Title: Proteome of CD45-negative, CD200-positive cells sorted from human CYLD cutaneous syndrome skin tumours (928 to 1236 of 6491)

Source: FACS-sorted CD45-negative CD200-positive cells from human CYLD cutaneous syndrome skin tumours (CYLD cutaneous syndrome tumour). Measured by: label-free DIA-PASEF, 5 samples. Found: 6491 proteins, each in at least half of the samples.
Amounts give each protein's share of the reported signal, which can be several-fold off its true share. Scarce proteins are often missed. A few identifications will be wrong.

928. DDX3X (ATP-dependent RNA helicase DDX3X) [O00571] [190 ppm]
929. CMPK1 (UMP-CMP kinase) [P30085] [190 ppm]
930. SMARCD2 (SWI/SNF-related matrix-associated actin-dependent regulator of chromatin subfamily D member 2) [Q92925] [190 ppm]
931. ZNF22 (Zinc finger protein 22) [P17026] [190 ppm]
932. EWSR1 (RNA-binding protein EWS) [Q01844] [190 ppm]
933. CNOT3 (CCR4-NOT transcription complex subunit 3) [O75175] [190 ppm]
934. DTYMK (Thymidylate kinase) [P23919] [190 ppm]
935. IRF6 (Interferon regulatory factor 6) [O14896] [190 ppm]
936. DPM1 (Dolichol-phosphate mannosyltransferase subunit 1) [O60762] [190 ppm]
937. PRPF40A (Pre-mRNA-processing factor 40 homolog A) [O75400] [190 ppm]
938. HLA-B (HLA class I histocompatibility antigen, B alpha chain) [P01889] [190 ppm]
939. TCERG1 (Transcription elongation regulator 1) [O14776] [190 ppm]
940. MTCH2 (Mitochondrial carrier homolog 2) [Q9Y6C9] [190 ppm]
941. LSM7 (U6 snRNA-associated Sm-like protein LSm7) [Q9UK45] [190 ppm]
942. IARS1 (Isoleucine--tRNA ligase, cytoplasmic) [P41252] [190 ppm]
943. PSMD2 (26S proteasome non-ATPase regulatory subunit 2) [Q13200] [190 ppm]
944. CAPRIN1 (Caprin-1) [Q14444] [190 ppm]
945. YBX1 (Y-box-binding protein 1) [P67809] [190 ppm]
946. ALDH1B1 (Aldehyde dehydrogenase X, mitochondrial) [P30837] [190 ppm]
947. ECHDC2 (Enoyl-CoA hydratase domain-containing protein 2, mitochondrial) [Q86YB7] [190 ppm]
948. SYNPO2 (Synaptopodin-2) [Q9UMS6] [190 ppm]
949. GART (Trifunctional purine biosynthetic protein adenosine-3) [P22102] [190 ppm]
950. PQBP1 (Polyglutamine-binding protein 1) [O60828] [190 ppm]
951. RAB18 (Ras-related protein Rab-18) [Q9NP72] [190 ppm]
952. AP2A1 (AP-2 complex subunit alpha-1) [O95782] [190 ppm]
953. S100A11 (Protein S100-A11) [P31949] [190 ppm]
954. SDR39U1 (Epimerase family protein SDR39U1) [Q9NRG7] [190 ppm]
955. TSNAX (Translin-associated protein X) [Q99598] [190 ppm]
956. RARS1 (Arginine--tRNA ligase, cytoplasmic) [P54136] [190 ppm]
957. CAPZB (F-actin-capping protein subunit beta) [P47756] [190 ppm]
958. PSMC1 (26S proteasome regulatory subunit 4) [P62191] [190 ppm]
959. NUDT21 (Cleavage and polyadenylation specificity factor subunit 5) [O43809] [190 ppm]
960. HINT2 (Adenosine 5'-monophosphoramidase HINT2) [Q9BX68] [190 ppm]
961. ARHGAP1 (Rho GTPase-activating protein 1) [Q07960] [190 ppm]
962. RAB5B (Ras-related protein Rab-5B) [P61020] [190 ppm]
963. SH3BGRL (Adapter SH3BGRL) [O75368] [190 ppm]
964. CNP (2',3'-cyclic-nucleotide 3'-phosphodiesterase) [P09543] [190 ppm]
965. PSMD1 (26S proteasome non-ATPase regulatory subunit 1) [Q99460] [190 ppm]
966. RRAGB/RRAGA (Ras-related GTP-binding protein B) [Q5VZM2] [190 ppm]
967. PGM2 (Phosphopentomutase) [Q96G03] [190 ppm]
968. COPB2 (Coatomer subunit beta') [P35606] [180 ppm]
969. MYH14 (Myosin-14) [Q7Z406] [180 ppm]
970. ARL15 (ADP-ribosylation factor-like protein 15) [Q9NXU5] [180 ppm]
971. LRRC59 (Leucine-rich repeat-containing protein 59) [Q96AG4] [180 ppm]
972. LSM6 (U6 snRNA-associated Sm-like protein LSm6) [P62312] [180 ppm]
973. RAB5C (Ras-related protein Rab-5C) [P51148] [180 ppm]
974. UFL1 (E3 UFM1-protein ligase 1) [O94874] [180 ppm]
975. PSMD6 (26S proteasome non-ATPase regulatory subunit 6) [Q15008] [180 ppm]
976. NDUFB5 (NADH dehydrogenase [ubiquinone] 1 beta subcomplex subunit 5, mitochondrial) [O43674] [180 ppm]
977. CCT6A (T-complex protein 1 subunit zeta) [P40227] [180 ppm]
978. PDCD6IP (Programmed cell death 6-interacting protein) [Q8WUM4] [180 ppm]
979. SRM (Spermidine synthase) [P19623] [180 ppm]
980. UGP2 (UTP--glucose-1-phosphate uridylyltransferase) [Q16851] [180 ppm]
981. THRAP3 (Thyroid hormone receptor-associated protein 3) [Q9Y2W1] [180 ppm]
982. PMPCB (Mitochondrial-processing peptidase subunit beta) [O75439] [180 ppm]
983. CSNK2A1 (Casein kinase II subunit alpha) [P68400] [180 ppm]
984. DARS1 (Aspartate--tRNA ligase, cytoplasmic) [P14868] [180 ppm]
985. TUBB2A/TUBB2B (Tubulin beta-2A chain) [Q13885] [180 ppm]
986. DDX6 (Probable ATP-dependent RNA helicase DDX6) [P26196] [180 ppm]
987. SNW1 (SNW domain-containing protein 1) [Q13573] [180 ppm]
988. APOO (MICOS complex subunit MIC26) [Q9BUR5] [180 ppm]
989. ATP6V0D1 (V-type proton ATPase subunit d 1) [P61421] [180 ppm]
990. STAT3 (Signal transducer and activator of transcription 3) [P40763] [180 ppm]
991. TMEM33 (Transmembrane protein 33) [P57088] [180 ppm]
992. PTGES3 (Prostaglandin E synthase 3) [Q15185] [180 ppm]
993. HNRNPLL (Heterogeneous nuclear ribonucleoprotein L-like) [Q8WVV9] [180 ppm]
994. FAHD2A (Oxaloacetate tautomerase FAHD2A, mitochondrial) [Q96GK7] [180 ppm]
995. SEC61A1 (Protein transport protein Sec61 subunit alpha isoform 1) [P61619] [180 ppm]
996. PRAF2 (PRA1 family protein 2) [O60831] [180 ppm]
997. PCCB (Propionyl-CoA carboxylase beta chain, mitochondrial) [P05166] [180 ppm]
998. NOLC1 (Nucleolar and coiled-body phosphoprotein 1) [Q14978] [180 ppm]
999. PNPT1 (Polyribonucleotide nucleotidyltransferase 1, mitochondrial) [Q8TCS8] [180 ppm]
1000. SRP9 (Signal recognition particle 9 kDa protein) [P49458] [180 ppm]
1001. MBNL2/MBNL1 (Muscleblind-like protein 2) [Q5VZF2] [180 ppm]
1002. LIMA1 (LIM domain and actin-binding protein 1) [Q9UHB6] [180 ppm]
1003. THYN1 (Thymocyte nuclear protein 1) [Q9P016] [180 ppm]
1004. CHTOP (Chromatin target of PRMT1 protein) [Q9Y3Y2] [180 ppm]
1005. HMGN1 (Non-histone chromosomal protein HMG-14) [P05114] [180 ppm]
1006. SARS1 (Serine--tRNA ligase, cytoplasmic) [P49591] [180 ppm]
1007. CISD1 (CDGSH iron-sulfur domain-containing protein 1) [Q9NZ45] [180 ppm]
1008. SMARCC2 (SWI/SNF complex subunit SMARCC2) [Q8TAQ2] [180 ppm]
1009. SSR1 (Translocon-associated protein subunit alpha) [P43307] [170 ppm]
1010. CBR4 (3-oxoacyl-[acyl-carrier-protein] reductase) [Q8N4T8] [170 ppm]
1011. NAGA (Alpha-N-acetylgalactosaminidase) [P17050] [170 ppm]
1012. PUF60 (Poly(U)-binding-splicing factor PUF60) [Q9UHX1] [170 ppm]
1013. RMDN3 (Regulator of microtubule dynamics protein 3) [Q96TC7] [170 ppm]
1014. NFKB2 (Nuclear factor NF-kappa-B p100 subunit) [Q00653] [170 ppm]
1015. EPB41L2 (Band 4.1-like protein 2) [O43491] [170 ppm]
1016. ETF1 (Eukaryotic peptide chain release factor subunit 1) [P62495] [170 ppm]
1017. DYNLRB1 (Dynein light chain roadblock-type 1) [Q9NP97] [170 ppm]
1018. GNA13 (Guanine nucleotide-binding protein subunit alpha-13) [Q14344] [170 ppm]
1019. STMN2 (Stathmin-2) [Q93045] [170 ppm]
1020. SMARCA2 (SWI/SNF-related matrix-associated actin-dependent regulator of chromatin subfamily A member 2) [P51531] [170 ppm]
1021. MECR (Enoyl-[acyl-carrier-protein] reductase, mitochondrial) [Q9BV79] [170 ppm]
1022. NLN (Neurolysin, mitochondrial) [Q9BYT8] [170 ppm]
1023. GHITM (Growth hormone-inducible transmembrane protein) [Q9H3K2] [170 ppm]
1024. SEPTIN10 (Septin-10) [Q9P0V9] [170 ppm]
1025. WDR18 (WD repeat-containing protein 18) [Q9BV38] [170 ppm]
1026. CPNE1 (Copine-1) [Q99829] [170 ppm]
1027. RBM12 (RNA-binding protein 12) [Q9NTZ6] [170 ppm]
1028. TKFC (Triokinase/FMN cyclase) [Q3LXA3] [170 ppm]
1029. RER1 (Protein RER1) [O15258] [170 ppm]
1030. HKDC1 (Hexokinase HKDC1) [Q2TB90] [170 ppm]
1031. ARSA (Arylsulfatase A) [P15289] [170 ppm]
1032. USP5 (Ubiquitin carboxyl-terminal hydrolase 5) [P45974] [170 ppm]
1033. EIF4A2 (Eukaryotic initiation factor 4A-II) [Q14240] [170 ppm]
1034. NUP205 (Nuclear pore complex protein Nup205) [Q92621] [170 ppm]
1035. RCC1 (Regulator of chromosome condensation) [P18754] [170 ppm]
1036. NUP98 (Nuclear pore complex protein Nup98-Nup96) [P52948] [170 ppm]
1037. ME2 (NAD-dependent malic enzyme, mitochondrial) [P23368] [170 ppm]
1038. EMC1 (ER membrane protein complex subunit 1) [Q8N766] [170 ppm]
1039. NIT2 (Omega-amidase NIT2) [Q9NQR4] [170 ppm]
1040. CD9 (CD9 antigen) [P21926] [170 ppm]
1041. SUPT16H (FACT complex subunit SPT16) [Q9Y5B9] [170 ppm]
1042. HSPA4 (Heat shock 70 kDa protein 4) [P34932] [170 ppm]
1043. ZNF512 (Zinc finger protein 512) [Q96ME7] [170 ppm]
1044. RPS21 (Small ribosomal subunit protein eS21) [P63220] [170 ppm]
1045. CAPN2 (Calpain-2 catalytic subunit) [P17655] [170 ppm]
1046. CAV1 (Caveolin-1) [Q03135] [170 ppm]
1047. IST1 (IST1 homolog) [P53990] [170 ppm]
1048. PSMD10 (26S proteasome non-ATPase regulatory subunit 10) [O75832] [170 ppm]
1049. DBNL (Drebrin-like protein) [Q9UJU6] [170 ppm]
1050. ADPRS (ADP-ribosylhydrolase ARH3) [Q9NX46] [170 ppm]
1051. CENPV (Centromere protein V) [Q7Z7K6] [170 ppm]
1052. TP53BP1 (TP53-binding protein 1) [Q12888] [170 ppm]
1053. PDCD4 (Programmed cell death protein 4) [Q53EL6] [170 ppm]
1054. MRPS22 (Small ribosomal subunit protein mS22) [P82650] [170 ppm]
1055. AARS2 (Alanine--tRNA ligase, mitochondrial) [Q5JTZ9] [170 ppm]
1056. RHOT2 (Mitochondrial Rho GTPase 2) [Q8IXI1] [170 ppm]
1057. POGLUT1 (Protein O-glucosyltransferase 1) [Q8NBL1] [170 ppm]
1058. DDX23 (Probable ATP-dependent RNA helicase DDX23) [Q9BUQ8] [170 ppm]
1059. SUMF2 (Inactive C-alpha-formylglycine-generating enzyme 2) [Q8NBJ7] [170 ppm]
1060. TFG (Protein TFG) [Q92734] [170 ppm]
1061. FAH (Fumarylacetoacetase) [P16930] [170 ppm]
1062. TOMM40 (Mitochondrial import receptor subunit TOM40 homolog) [O96008] [170 ppm]
1063. CSNK1A1 (Casein kinase I isoform alpha) [P48729] [170 ppm]
1064. CDH3 (Cadherin-3) [P22223] [170 ppm]
1065. ABAT (4-aminobutyrate aminotransferase, mitochondrial) [P80404] [160 ppm]
1066. PALLD (Palladin) [Q8WX93] [160 ppm]
1067. IK (Protein Red) [Q13123] [160 ppm]
1068. NAMPT (Nicotinamide phosphoribosyltransferase) [P43490] [160 ppm]
1069. SH3BGRL3 (SH3 domain-binding glutamic acid-rich-like protein 3) [Q9H299] [160 ppm]
1070. HDLBP (Vigilin) [Q00341] [160 ppm]
1071. NUP107 (Nuclear pore complex protein Nup107) [P57740] [160 ppm]
1072. SRI (Sorcin) [P30626] [160 ppm]
1073. PPP2CB/PPP2CA (Serine/threonine-protein phosphatase 2A catalytic subunit beta isoform) [P62714] [160 ppm]
1074. CYB5B (Cytochrome b5 type B) [O43169] [160 ppm]
1075. PRPF4 (U4/U6 small nuclear ribonucleoprotein Prp4) [O43172] [160 ppm]
1076. GNB1 (Guanine nucleotide-binding protein G(I)/G(S)/G(T) subunit beta-1) [P62873] [160 ppm]
1077. GPD2 (Glycerol-3-phosphate dehydrogenase, mitochondrial) [P43304] [160 ppm]
1078. DDX42 (ATP-dependent RNA helicase DDX42) [Q86XP3] [160 ppm]
1079. NAT10 (RNA cytidine acetyltransferase) [Q9H0A0] [160 ppm]
1080. QDPR (Dihydropteridine reductase) [P09417] [160 ppm]
1081. MLF2 (Myeloid leukemia factor 2) [Q15773] [160 ppm]
1082. IDH1 (Isocitrate dehydrogenase [NADP] cytoplasmic) [O75874] [160 ppm]
1083. PDHX (Pyruvate dehydrogenase protein X component, mitochondrial) [O00330] [160 ppm]
1084. MESD (LRP chaperone MESD) [Q14696] [160 ppm]
1085. SEC31A (Protein transport protein Sec31A) [O94979] [160 ppm]
1086. EIF3E (Eukaryotic translation initiation factor 3 subunit E) [P60228] [160 ppm]
1087. CAMK2D (Calcium/calmodulin-dependent protein kinase type II subunit delta) [Q13557] [160 ppm]
1088. NFKB1 (Nuclear factor NF-kappa-B p105 subunit) [P19838] [160 ppm]
1089. PPIH (Peptidyl-prolyl cis-trans isomerase H) [O43447] [160 ppm]
1090. SLC44A2 (Choline transporter-like protein 2) [Q8IWA5] [160 ppm]
1091. CFAP20 (Cilia- and flagella-associated protein 20) [Q9Y6A4] [160 ppm]
1092. SF1 (Splicing factor 1) [Q15637] [160 ppm]
1093. ACAD8 (Isobutyryl-CoA dehydrogenase, mitochondrial) [Q9UKU7] [160 ppm]
1094. PLIN3 (Perilipin-3) [O60664] [160 ppm]
1095. ZNF207 (BUB3-interacting and GLEBS motif-containing protein ZNF207) [O43670] [160 ppm]
1096. SAP18 (Histone deacetylase complex subunit SAP18) [O00422] [160 ppm]
1097. ETHE1 (Persulfide dioxygenase ETHE1, mitochondrial) [O95571] [160 ppm]
1098. SERPINA1 (Alpha-1-antitrypsin) [P01009] [160 ppm]
1099. ESYT1 (Extended synaptotagmin-1) [Q9BSJ8] [160 ppm]
1100. RBBP9 (Serine hydrolase RBBP9) [O75884] [160 ppm]
1101. CREB1/ATF1 (Cyclic AMP-responsive element-binding protein 1) [P16220] [160 ppm]
1102. FDX1 (Adrenodoxin, mitochondrial) [P10109] [160 ppm]
1103. ATL3 (Atlastin-3) [Q6DD88] [160 ppm]
1104. ARGLU1 (Arginine and glutamate-rich protein 1) [Q9NWB6] [160 ppm]
1105. SLC25A20 (Mitochondrial carnitine/acylcarnitine carrier protein) [O43772] [160 ppm]
1106. SAE1 (SUMO-activating enzyme subunit 1) [Q9UBE0] [160 ppm]
1107. CNN2 (Calponin-2) [Q99439] [160 ppm]
1108. ACOT9 (Acyl-coenzyme A thioesterase 9, mitochondrial) [Q9Y305] [160 ppm]
1109. RPA2 (Replication protein A 32 kDa subunit) [P15927] [160 ppm]
1110. RPA3 (Replication protein A 14 kDa subunit) [P35244] [160 ppm]
1111. PRDX4 (Peroxiredoxin-4) [Q13162] [160 ppm]
1112. ENAH (Protein enabled homolog) [Q8N8S7] [160 ppm]
1113. ACY1 (Aminoacylase-1) [Q03154] [160 ppm]
1114. SMU1 (WD40 repeat-containing protein SMU1) [Q2TAY7] [160 ppm]
1115. DAPL1 (Death-associated protein-like 1) [A0PJW8] [160 ppm]
1116. MYDGF (Myeloid-derived growth factor) [Q969H8] [160 ppm]
1117. REEP5 (Receptor expression-enhancing protein 5) [Q00765] [160 ppm]
1118. NIT1 (Deaminated glutathione amidase) [Q86X76] [160 ppm]
1119. ALAD (Delta-aminolevulinic acid dehydratase) [P13716] [160 ppm]
1120. XRN2 (5'-3' exoribonuclease 2) [Q9H0D6] [160 ppm]
1121. COPS3 (COP9 signalosome complex subunit 3) [Q9UNS2] [160 ppm]
1122. SPCS3 (Signal peptidase complex subunit 3) [P61009] [150 ppm]
1123. FECH (Ferrochelatase, mitochondrial) [P22830] [150 ppm]
1124. YARS1 (Tyrosine--tRNA ligase, cytoplasmic) [P54577] [150 ppm]
1125. BUD23 (18S rRNA (guanine-N(7))-methyltransferase) [O43709] [150 ppm]
1126. FAF2 (FAS-associated factor 2) [Q96CS3] [150 ppm]
1127. AQR (RNA helicase aquarius) [O60306] [150 ppm]
1128. OPA3 (Optic atrophy 3 protein) [Q9H6K4] [150 ppm]
1129. RABL3 (Rab-like protein 3) [Q5HYI8] [150 ppm]
1130. FOXP1 (Forkhead box protein P1) [Q9H334] [150 ppm]
1131. PRPS2/PRPS1 (Ribose-phosphate pyrophosphokinase 2) [P11908] [150 ppm]
1132. USP7 (Ubiquitin carboxyl-terminal hydrolase 7) [Q93009] [150 ppm]
1133. SRRM2 (Serine/arginine repetitive matrix protein 2) [Q9UQ35] [150 ppm]
1134. DERA (Deoxyribose-phosphate aldolase) [Q9Y315] [150 ppm]
1135. LARP7 (La-related protein 7) [Q4G0J3] [150 ppm]
1136. FAHD1 (Oxaloacetate tautomerase FAHD1, mitochondrial) [Q6P587] [150 ppm]
1137. TTLL12 (Tubulin--tyrosine ligase-like protein 12) [Q14166] [150 ppm]
1138. TP53BP2 (Apoptosis-stimulating of p53 protein 2) [Q13625] [150 ppm]
1139. GSR (Glutathione reductase, mitochondrial) [P00390] [150 ppm]
1140. PPL (Periplakin) [O60437] [150 ppm]
1141. ALDH3A2 (Aldehyde dehydrogenase family 3 member A2) [P51648] [150 ppm]
1142. CSTF2 (Cleavage stimulation factor subunit 2) [P33240] [150 ppm]
1143. AHCYL1/AHCYL2 (S-adenosylhomocysteine hydrolase-like protein 1) [O43865] [150 ppm]
1144. CDC42EP4 (Cdc42 effector protein 4) [Q9H3Q1] [150 ppm]
1145. TXN (Thioredoxin) [P10599] [150 ppm]
1146. AASS (Alpha-aminoadipic semialdehyde synthase, mitochondrial) [Q9UDR5] [150 ppm]
1147. FAM98B (Protein FAM98B) [Q52LJ0] [150 ppm]
1148. SEC61B (Protein transport protein Sec61 subunit beta) [P60468] [150 ppm]
1149. NDUFS5 (NADH dehydrogenase [ubiquinone] iron-sulfur protein 5) [O43920] [150 ppm]
1150. CPQ (Carboxypeptidase Q) [Q9Y646] [150 ppm]
1151. FUCA1 (Tissue alpha-L-fucosidase) [P04066] [150 ppm]
1152. RBM4B/RBM4 (RNA-binding protein 4B) [Q9BQ04] [150 ppm]
1153. TOP1 (DNA topoisomerase 1) [P11387] [150 ppm]
1154. RTN4 (Reticulon-4) [Q9NQC3] [150 ppm]
1155. IBA57 (Iron-sulfur cluster assembly factor IBA57, mitochondrial) [Q5T440] [150 ppm]
1156. GPS1 (COP9 signalosome complex subunit 1) [Q13098] [150 ppm]
1157. APEH (Acylamino-acid-releasing enzyme) [P13798] [150 ppm]
1158. UPF1 (Regulator of nonsense transcripts 1) [Q92900] [150 ppm]
1159. SKP1 (S-phase kinase-associated protein 1) [P63208] [150 ppm]
1160. LYPLAL1 (Lysophospholipase-like protein 1) [Q5VWZ2] [150 ppm]
1161. GNAS (Guanine nucleotide-binding protein G(s) subunit alpha isoforms short) [P63092] [150 ppm]
1162. DCTN2 (Dynactin subunit 2) [Q13561] [150 ppm]
1163. UCHL1 (Ubiquitin carboxyl-terminal hydrolase isozyme L1) [P09936] [150 ppm]
1164. MRE11 (Double-strand break repair protein MRE11) [P49959] [150 ppm]
1165. ANP32E (Acidic leucine-rich nuclear phosphoprotein 32 family member E) [Q9BTT0] [150 ppm]
1166. HMGB3 (High mobility group protein B3) [O15347] [150 ppm]
1167. RAB9A (Ras-related protein Rab-9A) [P51151] [150 ppm]
1168. VPS4A (Vacuolar protein sorting-associated protein 4A) [Q9UN37] [150 ppm]
1169. UBE2V1/UBE2V2 (Ubiquitin-conjugating enzyme E2 variant 1) [Q13404] [150 ppm]
1170. PDPR (Pyruvate dehydrogenase phosphatase regulatory subunit, mitochondrial) [Q8NCN5] [150 ppm]
1171. NUP214 (Nuclear pore complex protein Nup214) [P35658] [150 ppm]
1172. PDF (Peptide deformylase, mitochondrial) [Q9HBH1] [150 ppm]
1173. BRD4 (Bromodomain-containing protein 4) [O60885] [150 ppm]
1174. G6PD (Glucose-6-phosphate 1-dehydrogenase) [P11413] [150 ppm]
1175. PKP2 (Plakophilin-2) [Q99959] [150 ppm]
1176. DBN1 (Drebrin) [Q16643] [150 ppm]
1177. PMPCA (Mitochondrial-processing peptidase subunit alpha) [Q10713] [150 ppm]
1178. RNPEP (Aminopeptidase B) [Q9H4A4] [150 ppm]
1179. COPE (Coatomer subunit epsilon) [O14579] [150 ppm]
1180. CDIPT (CDP-diacylglycerol--inositol 3-phosphatidyltransferase) [O14735] [150 ppm]
1181. EIF3F (Eukaryotic translation initiation factor 3 subunit F) [O00303] [150 ppm]
1182. RBM25 (RNA-binding protein 25) [P49756] [150 ppm]
1183. SEPHS1 (Selenide, water dikinase 1) [P49903] [150 ppm]
1184. EIF3B (Eukaryotic translation initiation factor 3 subunit B) [P55884] [150 ppm]
1185. FABP5 (Fatty acid-binding protein 5) [Q01469] [150 ppm]
1186. PFKM (ATP-dependent 6-phosphofructokinase, muscle type) [P08237] [150 ppm]
1187. DAZAP1 (DAZ-associated protein 1) [Q96EP5] [150 ppm]
1188. CRIP2 (Cysteine-rich protein 2) [P52943] [140 ppm]
1189. TIA1 (Cytotoxic granule associated RNA binding protein TIA1) [P31483] [140 ppm]
1190. TMED5 (Transmembrane emp24 domain-containing protein 5) [Q9Y3A6] [140 ppm]
1191. ACP2 (Lysosomal acid phosphatase) [P11117] [140 ppm]
1192. ADD1 (Alpha-adducin) [P35611] [140 ppm]
1193. PLOD3 (Multifunctional procollagen lysine hydroxylase and glycosyltransferase LH3) [O60568] [140 ppm]
1194. GBA1 (Lysosomal acid glucosylceramidase) [P04062] [140 ppm]
1195. SERPINB6 (Serpin B6) [P35237] [140 ppm]
1196. EIF3H (Eukaryotic translation initiation factor 3 subunit H) [O15372] [140 ppm]
1197. MYO1D (Unconventional myosin-Id) [O94832] [140 ppm]
1198. SYNM (Synemin) [O15061] [140 ppm]
1199. ATP5IF1 (ATPase inhibitor, mitochondrial) [Q9UII2] [140 ppm]
1200. SNX1 (Sorting nexin-1) [Q13596] [140 ppm]
1201. DDX21 (Nucleolar RNA helicase 2) [Q9NR30] [140 ppm]
1202. BPNT1 (3'(2'),5'-bisphosphate nucleotidase 1) [O95861] [140 ppm]
1203. NDUFB8 (NADH dehydrogenase [ubiquinone] 1 beta subcomplex subunit 8, mitochondrial) [O95169] [140 ppm]
1204. ARPC1A (Actin-related protein 2/3 complex subunit 1A) [Q92747] [140 ppm]
1205. KTN1 (Kinectin) [Q86UP2] [140 ppm]
1206. BDH2 (Dehydrogenase/reductase SDR family member 6) [Q9BUT1] [140 ppm]
1207. U2AF2 (Splicing factor U2AF 65 kDa subunit) [P26368] [140 ppm]
1208. WDR82 (WD repeat-containing protein 82) [Q6UXN9] [140 ppm]
1209. POR (NADPH--cytochrome P450 reductase) [P16435] [140 ppm]
1210. HSDL2 (Hydroxysteroid dehydrogenase-like protein 2) [Q6YN16] [140 ppm]
1211. PSMB3 (Proteasome subunit beta type-3) [P49720] [140 ppm]
1212. LSM8 (U6 snRNA-associated Sm-like protein LSm8) [O95777] [140 ppm]
1213. CKB (Creatine kinase B-type) [P12277] [140 ppm]
1214. ARPC5L (Actin-related protein 2/3 complex subunit 5-like protein) [Q9BPX5] [140 ppm]
1215. FKBP3 (Peptidyl-prolyl cis-trans isomerase FKBP3) [Q00688] [140 ppm]
1216. EIF3I (Eukaryotic translation initiation factor 3 subunit I) [Q13347] [140 ppm]
1217. CCAR1 (Cell division cycle and apoptosis regulator protein 1) [Q8IX12] [140 ppm]
1218. UBLCP1 (Ubiquitin-like domain-containing CTD phosphatase 1) [Q8WVY7] [140 ppm]
1219. NAGK (N-acetyl-D-glucosamine kinase) [Q9UJ70] [140 ppm]
1220. RANBP1 (Ran-specific GTPase-activating protein) [P43487] [140 ppm]
1221. UBA2 (SUMO-activating enzyme subunit 2) [Q9UBT2] [140 ppm]
1222. IRF2BPL (Probable E3 ubiquitin-protein ligase IRF2BPL) [Q9H1B7] [140 ppm]
1223. MYEF2 (Myelin expression factor 2) [Q9P2K5] [140 ppm]
1224. BAX (Apoptosis regulator BAX) [Q07812] [140 ppm]
1225. NDUFA10 (NADH dehydrogenase [ubiquinone] 1 alpha subcomplex subunit 10, mitochondrial) [O95299] [140 ppm]
1226. CBX5 (Chromobox protein homolog 5) [P45973] [140 ppm]
1227. ALDH4A1 (Delta-1-pyrroline-5-carboxylate dehydrogenase, mitochondrial) [P30038] [140 ppm]
1228. EIF4H (Eukaryotic translation initiation factor 4H) [Q15056] [140 ppm]
1229. QKI (KH domain-containing RNA-binding protein QKI) [Q96PU8] [140 ppm]
1230. DNAJC8 (DnaJ homolog subfamily C member 8) [O75937] [140 ppm]
1231. PSMB9 (Proteasome subunit beta type-9) [P28065] [140 ppm]
1232. AIP (AH receptor-interacting protein) [O00170] [140 ppm]
1233. AHCYL2 (Adenosylhomocysteinase 3) [Q96HN2] [140 ppm]
1234. CYFIP1 (Cytoplasmic FMR1-interacting protein 1) [Q7L576] [140 ppm]
1235. SRSF11 (Serine/arginine-rich splicing factor 11) [Q05519] [140 ppm]
1236. MAP1B (Microtubule-associated protein 1B) [P46821] [140 ppm]